LOC100798944 (GrpE protein homolog), Glycine max [A0A0R0J2L9]

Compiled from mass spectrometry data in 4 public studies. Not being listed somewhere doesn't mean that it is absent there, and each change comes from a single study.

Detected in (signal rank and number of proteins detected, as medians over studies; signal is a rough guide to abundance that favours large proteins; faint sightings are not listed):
- leaf  #2200 of 7200 (1 study)
- root  #2000 of 5500 (1 study)
- alternative protein food  #2200 of 4300 (1 study)
- radicle  #1900 of 3100 (1 study)